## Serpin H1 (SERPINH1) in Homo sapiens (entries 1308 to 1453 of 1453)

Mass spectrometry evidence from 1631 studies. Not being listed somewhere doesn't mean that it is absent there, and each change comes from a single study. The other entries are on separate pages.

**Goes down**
macrophages differentiated from human induced pluripotent stem cells | IFNγ plus LPS vs IL-4 (48 h) | 1.8-fold (n=3)
human KOLF2.1J iPSCs differentiated into neurons in culture | day 3 of neuronal differentiation vs undifferentiated iPSCs | 1.8-fold (n=5)
human KOLF2.1J iPSCs differentiated into neurons in culture | day 7 of neuronal differentiation vs undifferentiated iPSCs | 4.1-fold (n=5)
human KOLF2.1J iPSCs differentiated into neurons in culture | day 10 of neuronal differentiation vs undifferentiated iPSCs | 7.1-fold (n=5)
human KOLF2.1J iPSCs differentiated into neurons in culture | day 14 of neuronal differentiation vs undifferentiated iPSCs | 9.1-fold (n=5); this study has 2 more such comparisons
human JMSU1 bladder cancer cells | erdafitinib-resistant vs parental | 1.8-fold (n=3)
fresh-frozen tumour tissue from patients with liver or bile duct cancers | hepatocellular carcinoma vs intrahepatic cholangiocarcinoma on normal liver | 2.4-fold (n=6)
human LNCaP prostate cancer cells vs human RWPE-1 benign prostate epithelial cells | LNCaP prostate cancer cells vs benign RWPE-1 cells, both in MEM | 7.7-fold (n=3)
human LUHMES cells differentiated towards neurons in culture | day 15 of differentiation vs day 0, wild type | 2-fold (n=3)
membrane proteins from human lung adenocarcinoma cell lines | CL1-5 cell line vs CL1-0 cell line | 3.6-fold (n=3)
human MDA-MB-231 triple-negative breast cancer cells | radioresistant vs parental (radiosensitive) | 2.4-fold (n=3)
human MKL-1 Merkel cell carcinoma cells | TA shRNA knockdown vs wild type (10 days) | 1.5-fold (n=3)
primary human monocyte-derived macrophages differentiated in vitro from blood CD14+ monocytes | M2a (M-CSF, then IL-4 and IL-13) vs M1 (GM-CSF, then LPS and IFN-γ) | 2.3-fold (n=4)
primary human monocyte-derived macrophages differentiated in vitro from blood CD14+ monocytes | M2c (M-CSF, then IL-10) vs M1 (GM-CSF, then LPS and IFN-γ) | 2.7-fold (n=4)
monocyte-derived myeloid cells from healthy human blood donors | CAF-induced MDSC vs immature dendritic cells | 2.1-fold (n=3)
iPSC-derived neural stem cells from human donors | 3D neurosphere culture vs 2D monolayer culture | 1.3-fold (n=5)
3D neural stem cell spheroids derived from human SBAD2 iPSCs by neural induction vs human SBAD2 induced pluripotent stem cells | day 21 neural stem cells vs day 0 iPSCs | 1.7-fold (n=5)
human RPE1 cells arrested in G1 with palbociclib | enlarged cells vs contact-inhibited cells, both in palbociclib for 6 days | 2.2-fold (n=3)
in vitro differentiated human SGBS adipocytes | 10 µM TBBPS vs DMSO (8 days) | 1.5-fold (n=4)
human SH-SY5Y neuroblastoma cells | differentiated vs undifferentiated, wild type | 1.9-fold (n=3)
human SUM159 breast cancer cells | MZ1-resistant vs parental | 3.1-fold (n=4)
human SW620 colorectal adenocarcinoma cells vs human SW480 colorectal adenocarcinoma cells | SW620 vs SW480 cells | 1.4-fold (n=3)
culture supernatant of human THP-1 cells | TNF plus cycloheximide (4 h) vs before treatment | 2-fold (n=4)
culture supernatant of human THP-1 cells | TNF plus cycloheximide (24 h) vs before treatment | 4.5-fold (n=4)
human naive pluripotent stem cells differentiated in 2D culture toward trophectoderm | 2% DMSO vs N2B27 medium without DMSO | 1.9-fold
trophoblast organoids derived from human trophoblast stem cells | BAP1 overexpression vs control | 1.5-fold (n=3)
human U-2 OS osteosarcoma cells | 32 °C vs 37 °C in non-silencing control cells | 2.5-fold (n=4)
human U-2 OS osteosarcoma cells | 32 °C vs 37 °C in CPSF6 knockdown cells | 1.9-fold (n=4)

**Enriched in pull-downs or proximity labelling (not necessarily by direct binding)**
immunoprecipitates from human 59M ovarian cancer cells | anti-PP4C vs IgG, control shRNA | 3.9-fold (n=3)
anti-HA pull-downs from human A549 cells constitutively expressing HA-tagged proteins | HA-calnexin pull-down vs HA tag alone, mock-infected | 50-fold (n=4)
anti-HA pull-downs of ER-enriched post-mitochondrial fractions from human A549 cells | calnexin-HA pull-down vs untagged-cell pull-down, mock-infected | 14-fold (n=6)
anti-HA Lyso-IP from human ARPE19 cells | TMEM192-HA Lyso-IP of wild type cells vs cells without HA tag | 2.3-fold (n=4)
anti-FLAG pull-downs from human cells expressing FLAG-tagged constructs | RP11-433J24.5 microprotein pull-down vs FLAG control | 53-fold (n=3)
streptavidin pull-downs from sucrose-gradient fractions of human cells expressing MyrPalm-BirA* | biotin vs no biotin in MyrPalm-BirA* cells | quantified only in MyrPalm plus biotin (n=3)
streptavidin pull-downs from sucrose-gradient fractions of human cells expressing MyrPalm-BirA* vs streptavidin pull-downs from sucrose-gradient fractions of human cells expressing BirA* | MyrPalm-BirA* with biotin vs non-targeted BirA* | quantified only in MyrPalm plus biotin (n=2)
BioID streptavidin pull-downs of BirA*-GR from human Flp-In T-REx 293 cells vs streptavidin pull-downs of BirA* control from human Flp-In T-REx 293 cells | BirA*-GR pull-down vs BirA* alone, both with dexamethasone | 4.3-fold (n=2)
BioID streptavidin pull-downs of BirA*-GR from human Flp-In T-REx 293 cells vs streptavidin pull-downs of BirA* control from human Flp-In T-REx 293 cells | BirA*-GR pull-down vs BirA* alone, both vehicle-treated | 27-fold (n=2)
anti-FLAG pull-downs from human HEK Flp-In T-REx 293 cells | C-terminally FLAG-HA-tagged FAM98A pull-down vs parental cells without construct | 2.3-fold (n=3)
immunoprecipitates from parental human HCT116 cells | HUWE1 pull-down vs IgG control, parental cells | quantified only in Parental HUWE1 IP (n=3)
streptavidin pull-downs of probe-labelled HEK293 cell lysate | alkyne probe ABP816 pull-down vs DMSO | 2.1-fold (n=3)
anti-Flag pull-downs from human HEK293 cells | Flag-ZUP1 wild type pull-down vs empty vector pull-down | quantified only in ZUP1 WT (n=4)
anti-GFP pull-downs from human HEK293 cells | GFP-NRBP1 pull-down vs wild-type cells (no GFP), untreated | 3.2-fold (n=5, technical repeats)
pull-downs with recombinant K57A-Rlig1 from lysates of human HEK293 Rlig1-knockout cells vs pull-downs with beads alone from lysates of human HEK293 Rlig1-knockout cells | K57A-Rlig1 pull-down vs bead control, menadione-treated cells | 2.6-fold (n=3)
Halo-tag affinity purifications from transiently transfected human 293T cells | Halo-SAP25 del110-119 pull-down vs Halo alone | 9.9-fold (n=3)
streptavidin pull-downs from human HEK293T cells transiently expressing BirA* fusion proteins | BirA*-LSD1 pull-down vs BirA*-NLS | 2.5-fold (n=3)
anti-HA pull-downs from human HEK293T cells | HA-NS1 (F103/M106, G184) pull-down vs untransfected control | 28-fold (n=4)
anti-HA pull-downs from human HEK293T cells | full-length HA-NS1 (PR8, S103/I106, G184) pull-down vs untransfected control | 3.9-fold (n=4)
anti-HA pull-downs from human HEK293T AIFM1 knockout cells | AIFM1-HA pull-down vs mock | quantified only in AIFM1-HA (n=4)
anti-Flag pull-downs from human HEK293T cells | Flag-p62 pull-down vs empty vector pull-down | quantified only in Flag-p62 (n=3)
streptavidin pull-downs from methanol-fixed human HEK293T cells expressing profilin 1 variants, labelled in trans with antibody-APEX2 | SunTag-tagged PFN1 C71G vs untagged PFN1 C71G | 3.1-fold (n=3)
streptavidin pull-downs from methanol-fixed human HEK293T cells expressing profilin 1 variants, labelled in trans with antibody-APEX2 | SunTag-tagged PFN1 M114T vs untagged PFN1 M114T | 2.3-fold (n=3)
anti-GFP pull-downs from human HEK293T cells transfected with GFP constructs | BBS6-GFP pull-down vs GFP alone | 2.4-fold (n=4)
anti-FLAG pull-downs from human Huh7 cells | ATG7(2) pull-down vs uninduced control pull-down | 2.6-fold (n=3)
immunoprecipitates from human induced pluripotent stem cells | anti-G9a pull-down vs control IgG pull-down | quantified only in G9a IP (n=3, technical repeats)
streptavidin pull-downs from human MDA-MB-468 cells | LOX-BioID pull-down vs control pull-down | 5.6-fold (n=3)
anti-galectin-9 immunoprecipitates from human monocyte-derived dendritic cells vs anti-IgG isotype control immunoprecipitates from human monocyte-derived dendritic cells | galectin-9 IP vs isotype IgG IP | quantified only in Gal9 IP (n=3)
streptavidin pull-downs of biotinylated proteins from human MRC-5/hTERT lung fibroblasts expressing TurboID fusions | IFNAR1-TurboID vs Lyn11-GFP-TurboID, no IFN-α2 | 2.3-fold (n=2)
streptavidin pull-downs of biotinylated proteins from human MRC-5/hTERT lung fibroblasts expressing TurboID fusions | STAT1-TurboID vs TurboID-GFP, both with IFN-α2 for 20 min | 2.1-fold (n=3)
anti-EVI1 immunoprecipitates from nuclear lysates of human MUTZ3 cells vs IgG control immunoprecipitates from nuclear lysates of human MUTZ3 cells | EVI1 IP vs IgG IP, in 4x PLASS control cells | quantified only in EVI1 IP PLASS (n=3)
anti-EVI1 immunoprecipitates from nuclear lysates of human MUTZ3 cells vs IgG control immunoprecipitates from nuclear lysates of human MUTZ3 cells | EVI1 IP vs IgG IP, in 4x PLDLS cells | quantified only in EVI1 IP PLDLS (n=3)
nuclear extract pull-downs from human MV4-11 cells expressing doxycycline-induced Menin-GFP | Menin-GFP pull-down vs control agarose beads, VTP-50469 treated cells | quantified only in VTP Menin-GFP (n=3)
streptavidin pull-downs from a human pancreatic cell line (KP4, Suit-2 or h6c7) expressing BirA* constructs | BirA*-KRasG12V pull-down vs BirA* alone, cells on plastic dishes | 3-fold (n=3)
anti-HA pull-downs from human SH-SY5Y cells stably expressing HA-FLAG-tagged proteins | HA-FLAG-CCNF pull-down vs HA-FLAG-TBC1D7 pull-down | 13-fold (n=3)
anti-HA pull-downs from human SH-SY5Y neuroblastoma cell lysates | HA-Ub-PA probe pull-down vs no-probe control | 2.3-fold (n=2)
anti-Myc pull-downs from human U87MG glioblastoma cells transfected with Myc-tagged PKC alpha constructs | Myc-PKC alpha wild-type pull-down vs empty vector pull-down | 2.6-fold (n=3)
anti-Myc pull-downs from human U87MG glioblastoma cells transfected with Myc-tagged PKC alpha constructs | Myc-PKC alpha D463H pull-down vs empty vector pull-down | 2.4-fold (n=3)

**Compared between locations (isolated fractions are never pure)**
Homo sapiens extracellular vesicles | adipocyte-fraction EVs vs stromal vascular fraction EVs | 14-fold higher (n=11)
Homo sapiens culture medium | amniotic mesenchymal stem cell medium vs amniotic epithelial cell medium | 4.9-fold higher (n=3)
guanidine-HCl extracts of thoracic aortic aneurysm tissue from patients | anion exchange early peak vs protein extract | 1.8-fold lower (n=3)
guanidine-HCl extracts of thoracic aortic aneurysm tissue from patients | anion exchange late peak vs protein extract | 1.9-fold lower (n=4)
Homo sapiens ascites | EV-rich SEC fraction vs bulk protein SEC fraction | 23-fold higher (n=12)
extracellular vesicles isolated by density gradient from postmortem brain tissue of individuals with Alzheimer's disease | density fraction 4 (endo-lysosomal-enriched EVs) vs fraction 1 (plasma membrane-enriched EVs) | 2.1-fold higher (n=8)
archival FFPE triple-negative breast cancer tissue, laser-microdissected cellular neighborhoods | immune-enriched vs tumor-enriched cellular neighborhood | 2.9-fold lower (n=4)
Homo sapiens culture medium | CAF secretome vs colorectal cancer cell secretome | 4-fold higher (n=9)
Homo sapiens | cancer-associated fibroblasts vs cancer cell lines | 7.4-fold higher (n=3)
Homo sapiens cardiac progenitor cells extracellular vesicles | P1 subpopulation vs unfractionated bulk sEVs | 3-fold lower (n=4)
small extracellular vesicles from human cardiac progenitor cell cultures, SEC-separated | P1 vs P2 subpopulation | 2.6-fold lower (n=4)
Homo sapiens CD4+ T cells | membrane/organelle fraction vs cytosol, resting cells | 2.1-fold higher (n=3)
cortical brain tissue of healthy adult humans | isolated cerebral vessels vs bulk cortical tissue | 30-fold higher (n=4)
microdissected layers of human developing neocortex | cortical plate vs ventricular zone | 8.2-fold lower (n=4, technical repeats)
Homo sapiens cultured cells | nucleus vs cytoplasm in mock-infected cells | 5.3-fold lower (n=4)
Homo sapiens | cultured fibroblasts vs cultured keratinocytes | 17-fold higher (n=5)
conditioned medium of human DiFi colorectal cancer cells | supermeres vs extracellular vesicle pellet, 3D culture | 7.2-fold lower (n=3)
conditioned medium of human DiFi colorectal cancer cells grown in a 3D hollow-fiber bioreactor | non-vesicular fraction vs small EVs | quantified only in Small EVs (n=4)
laser-capture microdissected formalin-fixed lung tissue from humans | epithelium overlying fibroblastic foci vs IPF alveoli | 1.6-fold higher (n=11)
laser-microdissected epithelial cells from human fallopian tube lesions and high-grade serous carcinoma | FOXJ1-positive vs FOXJ1-negative epithelium | 2.1-fold lower (n=25)
Homo sapiens | fibroblastic focus vs adjacent alveoli | 3.5-fold higher (n=6)
laser-capture microdissected formalin-fixed lung tissue from humans | fibroblastic foci vs IPF alveoli | 2.9-fold higher (n=12)
Homo sapiens | fibroblasts vs iPSCs | 2.3-fold higher (n=3)
Homo sapiens | foreskin fibroblasts vs H9 embryonic stem cells | 1.6-fold higher (n=3)
Homo sapiens foreskin fibroblasts | nuclear vs cytoplasmic fraction, mock-infected | 5.4-fold lower (n=3)
Homo sapiens | tumor cell regions vs cancer-associated fibroblast regions | 1.7-fold lower (n=3)
Homo sapiens | immortalized HCMEC/D3 cells vs primary HBMVEC | 3-fold lower (n=3)
Homo sapiens | HCT116 vs HCT15 cells, both with BSA vehicle | 1.7-fold lower (n=6)
Homo sapiens HEK293F cells | nuclear fraction vs cytoplasmic fraction | 6.9-fold lower (n=4)
human HEK293T cells expressing cleavable epitope-tagged REEP5 | microsomes vs cell lysate | 2.1-fold higher (n=3)
human HEK293T cells expressing cleavable epitope-tagged SEC61b | microsomes vs cell lysate | 2.3-fold higher (n=3)
Homo sapiens | hepatic stellate cells vs hepatocytes | 38-fold higher (n=3)
Homo sapiens | HepG2 cells vs PH5CH hepatocytes | 1.6-fold higher (n=3)
Homo sapiens | HT-29 cells vs iPSCs | 3.9-fold lower (n=3)
Homo sapiens | Huh-7 Lunet hepatoma cells vs HEK293 cells | 1.9-fold higher (n=4)
Homo sapiens | hiPS cells vs HEK293 cells, both carrying inducible KRAB-dCas9 | 11-fold higher (n=3)
Homo sapiens iPSC-derived cortical neurons | neurites vs somata, wild-type ZNF804A | 1.5-fold lower (n=5)
Homo sapiens | KURAMOCHI vs OVSAHO cells | 1.9-fold higher (n=6)
Homo sapiens | liver sinusoidal endothelial cells vs hepatocytes | 14-fold higher (n=3)
Homo sapiens | MCF-7 vs HEK293 cells | 2.7-fold higher (n=3)
extracellular vesicles from human MDA-MB-231 breast cancer cells | MoVes vs small EVs | 17-fold higher (n=3)
Homo sapiens | hSYN1::dTomato+ neurons vs SOX2::EGFP+ progenitors at day 40 | 2-fold lower (n=3)
Homo sapiens | hSYN1::dTomato+ neurons vs SOX2::EGFP+ progenitors at day 60 | 2.2-fold lower (n=3)
Homo sapiens | hSYN1::dTomato+ neurons vs SOX2::EGFP+ progenitors at day 90 | 2.1-fold lower (n=3)
Homo sapiens | stroma vs tumor epithelium | 3.5-fold higher (n=15)
Homo sapiens | PC3 vs 22RV1 cells, both vehicle controls in full medium | 2.9-fold higher (n=2)
Homo sapiens | RKO cells vs iPSCs | 3.3-fold lower (n=3)
Homo sapiens cell surface | RS4;11 B-ALL cells vs EBV B lymphoblastoid cells | 2.7-fold higher (n=3)
Homo sapiens | SCC-25 cells vs HSC-6 cells | 3.1-fold higher (n=3)
Homo sapiens | skull vs vertebra | 1.8-fold higher (n=15)
Homo sapiens | subacromial bursa vs supraspinatus tendon | 1.7-fold lower (n=7)
human SW480 colorectal cancer cells | small extracellular vesicles vs cell lysate | 23-fold lower (n=3)
human SW480 colorectal cancer cells | large extracellular vesicles vs cell lysate | 21-fold lower (n=3)
human SW480 colorectal cancer cells | small membrane-bound remnants vs cell lysate | 1.9-fold lower (n=3)
human SW620 colorectal cancer cells | large extracellular vesicles vs cell lysate | 7.7-fold lower (n=3)
human SW620 colorectal cancer cells | small membrane-bound remnants vs cell lysate | 2-fold lower (n=3)
Homo sapiens | fibroblast-like synoviocytes vs mesenchymal stromal cells | 3.1-fold lower (n=5)
Homo sapiens trophectoderm stem cells | extracellular vesicles vs whole cell lysate | 1.6-fold lower (n=6)

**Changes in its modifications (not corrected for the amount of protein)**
K151 acetylation (P50454): human HAP1 cells | MS-275 (3 µM, 24 h) vs untreated | 1.3-fold lower (n=3)
K151 acetylation (P50454): human HAP1 cells | HDAC3 knockout with catalytically inactive HDAC3 vs wild type | 3-fold higher (n=3)
K160 acetylation (P50454): human HAP1 cells | HDAC3 knockout with catalytically inactive HDAC3 vs wild type | 2.4-fold higher (n=3)
K213 acetylation (P50454): human HAP1 cells | HDAC3 knockout with catalytically inactive HDAC3 vs wild type | 3.2-fold higher (n=3)
K217 acetylation (P50454): human HAP1 cells | HDAC3 knockout with catalytically inactive HDAC3 vs wild type | 2.5-fold higher (n=3)
K250 acetylation (P50454): human HAP1 cells | HDAC3 knockout with catalytically inactive HDAC3 vs wild type | 2.9-fold higher (n=3)
K252 acetylation (P50454): human HAP1 cells | HDAC3 knockout with catalytically inactive HDAC3 vs wild type | 2.4-fold higher (n=3)
K283 acetylation (P50454): human HAP1 cells | HDAC3 knockout with catalytically inactive HDAC3 vs wild type | 3-fold higher (n=3)
K291 acetylation (P50454): human HAP1 cells | HDAC3 knockout with catalytically inactive HDAC3 vs wild type | 2.9-fold higher (n=3)
K296 acetylation (P50454): human HAP1 cells | HDAC3 knockout with catalytically inactive HDAC3 vs wild type | 2.3-fold higher (n=3)
K319 acetylation (P50454): human HAP1 cells | HDAC3 knockout with catalytically inactive HDAC3 vs wild type | 2.5-fold higher (n=3)
K332 acetylation (P50454): human HAP1 cells | HDAC3 knockout with catalytically inactive HDAC3 vs wild type | 2.6-fold higher (n=3)
K35 acetylation (P50454): human HAP1 cells | MS-275 (3 µM, 24 h) vs untreated | 1.3-fold lower (n=3)
K35 acetylation (P50454): human HAP1 cells | HDAC3 knockout with catalytically inactive HDAC3 vs wild type | 3-fold higher (n=3)
K380 acetylation (P50454): human HAP1 cells | MS-275 (3 µM, 24 h) vs untreated | 1.3-fold lower (n=3)
K380 acetylation (P50454): human HAP1 cells | HDAC3 knockout with catalytically inactive HDAC3 vs wild type | 2.5-fold higher (n=3)
K39 ubiquitination (GlyGly-lysine) (P50454): human meningeal cells derived from primary cells, cultured in vitro | TRAF7 knockdown vs GFP shRNA control | 4-fold higher (n=3)
S139 phosphorylation (P50454): human RPE-1 retinal pigment epithelial cells | DYRK1A(WT)-SFB overexpression vs parental | 2.1-fold higher (n=4)
S139 phosphorylation (P50454): human RPE-1 retinal pigment epithelial cells | kinase-dead DYRK1A(K188R)-SFB vs wild-type DYRK1A-SFB overexpression | 2.5-fold lower (n=4)
S141 phosphorylation (P50454): human retinal pigment epithelial cells | okadaic acid vs untreated | 1.9-fold higher (n=3)
S141 phosphorylation (P50454): human RPE-1 retinal pigment epithelial cells | DYRK1A(WT)-SFB overexpression vs parental | 1.5-fold higher (n=4)
S141 phosphorylation (P50454): human RPE-1 retinal pigment epithelial cells | kinase-dead DYRK1A(K188R)-SFB vs wild-type DYRK1A-SFB overexpression | 1.8-fold lower (n=4)